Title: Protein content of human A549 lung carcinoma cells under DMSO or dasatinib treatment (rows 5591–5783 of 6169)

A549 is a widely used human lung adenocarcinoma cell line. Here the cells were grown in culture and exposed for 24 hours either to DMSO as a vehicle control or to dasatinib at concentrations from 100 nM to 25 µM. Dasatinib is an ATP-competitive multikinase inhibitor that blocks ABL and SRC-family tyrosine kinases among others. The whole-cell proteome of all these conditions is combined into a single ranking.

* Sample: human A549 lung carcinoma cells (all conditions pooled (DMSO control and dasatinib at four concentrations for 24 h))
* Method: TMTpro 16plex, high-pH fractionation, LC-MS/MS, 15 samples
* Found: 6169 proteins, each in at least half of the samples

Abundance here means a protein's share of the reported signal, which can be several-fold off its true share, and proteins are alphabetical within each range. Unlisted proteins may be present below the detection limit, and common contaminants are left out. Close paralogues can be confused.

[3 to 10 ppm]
symbol,accession
ABCB10,Q9NRK6
ABHD6,Q9BV23
ACP6,Q9NPH0
ACTR8,Q9H981
ADPRH,P54922
AGPAT3,Q9NRZ7
ALKBH7,Q9BT30
ANKRD27,Q96NW4
ANKS1A,Q92625
APBA3,O96018
ARAP3,Q8WWN8
ARHGAP21,Q5T5U3
ARHGEF40,Q8TER5
ATG2A,Q2TAZ0
AURKA,O14965
B4GALNT1,Q00973
BICRA,Q9NZM4
BIRC5,O15392
BMP2K,Q9NSY1
CCDC9B,Q6ZUT6
CDR2,Q01850
CKMT1A,P12532
COL5A2,P05997
DAB2IP,Q5VWQ8
DCAF5,Q96JK2
DCAF6,Q58WW2
DHX35,Q9H5Z1
DNAJB2,P25686
DOCK6,Q96HP0
DTWD2,Q8NBA8
EPB41L4B,Q9H329
FAAP100,Q0VG06
FAM174A,Q8TBP5
FANCL,Q9NW38
FBN2,P35556
FBXO3,Q9UK99
FOXJ3,Q9UPW0
FUCA2,Q9BTY2
GLIPR1,P48060
GPR180,Q86V85
HAUS2,Q9NVX0
HJURP,Q8NCD3
IFT88,Q13099
INPP4A,Q96PE3
KDM4A,O75164
LDB1/LDB2,Q86U70
LIN54,Q6MZP7
LRRC57,Q8N9N7
MAN1A2,O60476
MB,P02144
MED7,O43513
METTL26,Q96S19
MIS12,Q9H081
MITD1,Q8WV92
MNT,Q99583
MTMR14,Q8NCE2
MYL6B,P14649
NME7,Q9Y5B8
NSUN6,Q8TEA1
PALD1,Q9ULE6
PATZ1,Q9HBE1
PDP1,Q9P0J1
PEX10,O60683
PKP2,Q99959
PRKCE,Q02156
PRR11,Q96HE9
RALBP1,Q15311
RALGAPB,Q86X10
RASAL2,Q9UJF2
REPIN1,Q9BWE0
RPUSD2,Q8IZ73
RREB1,Q92766
RTN4RL2,Q86UN3
SH3BP5,O60239
SKA1,Q96BD8
SLC39A11,Q8N1S5
SLC5A6,Q9Y289
SPARC,P09486
TADA1,Q96BN2
TAF5,Q15542
THSD7A,Q9UPZ6
TLE3,Q04726
TRIM3,O75382
TRMT61B,Q9BVS5
TUBB1,Q9H4B7
UBXN8,O00124
WDR35,Q9P2L0
WDR59,Q6PJI9
WWP2,O00308
YEATS2,Q9ULM3
ZFYVE1,Q9HBF4

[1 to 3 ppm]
gene_name,accession
ABCB8,Q9NUT2
AGPAT1,Q99943
APOBEC3C,Q9NRW3
ATG12,O94817
CCDC61,Q9Y6R9
CDH13,P55290
CEP170B,Q9Y4F5
CEP89,Q96ST8
CFAP36,Q96G28
CHD7,Q9P2D1
CMC1,Q7Z7K0
CNPY4,Q8N129
COMMD8,Q9NX08
DAXX,Q9UER7
DDX19B,Q9UMR2
DEF8,Q6ZN54
DENND1A,Q8TEH3
DHPS,P49366
DHRS11,Q6UWP2
DIS3L,Q8TF46
DMTN,Q08495
DOCK4,Q8N1I0
DYNLT3,P51808
E4F1,Q66K89
EIF2AK4,Q9P2K8
ERCC6,P0DP91
FAM161A,Q3B820
FAM184B,Q9ULE4
FASTKD1,Q53R41
FBXL17,Q9UF56
FHIP2B,Q86V87
FIGNL1,Q6PIW4
FOXP4,Q8IVH2
FXN,Q16595
GABARAPL1,Q9H0R8
GALNT5,Q7Z7M9
GID4,Q8IVV7
HAUS8,Q9BT25
HELZ2,Q9BYK8
HYCC1,Q9BYI3
ID1,P41134
ING2,Q9H160
IRS1,P35568
KCTD18,Q6PI47
KIRREL1,Q96J84
KYAT1,Q16773
LARP6,Q9BRS8
LIG4,P49917
LRP10,Q7Z4F1
MAP2K7,O14733
MFHAS1,Q9Y4C4
MRGBP,Q9NV56
MTRF1L,Q9UGC7
MYH15,Q9Y2K3
N4BP2,Q86UW6
NACC2,Q96BF6
NBR1,Q14596
NCAPD3,P42695
NFATC2IP,Q8NCF5
NFRKB,Q6P4R8
NGLY1,Q96IV0
NISCH,Q9Y2I1
P4HTM,Q9NXG6
PAAT,Q9H8K7
PCNX3,Q9H6A9
PDXP,Q96GD0
PEX13,Q92968
PHF21A,Q96BD5
PIAS4,Q8N2W9
PIGQ,Q9BRB3
PLEKHA3,Q9HB20
PLEKHH3,Q7Z736
PTPN14,Q15678
RAB29,O14966
RALGAPA2,Q2PPJ7
RAPGEF2,Q9Y4G8
RBL2,Q08999
RMI1,Q9H9A7
RNF10,Q8N5U6
RNF169,Q8NCN4
RNPC3,Q96LT9
SCFD2,Q8WU76
SF3B5,Q9BWJ5
SH3RF1,Q7Z6J0
SNAPC3,Q92966
SNX11,Q9Y5W9
SORT1,Q99523
SWI5,Q1ZZU3
TATDN3,Q17R31
TGFB1,P01137
THSD4,Q6ZMP0
TM7SF3,Q9NS93
TMLHE,Q9NVH6
TOR4A,Q9NXH8
TRAF4,Q9BUZ4
UNG,P13051
VANGL1,Q8TAA9
VPS8,Q8N3P4
ZBTB1,Q9Y2K1
ZCCHC7,Q8N3Z6
ZFAND2B,Q8WV99
ZNF618,Q5T7W0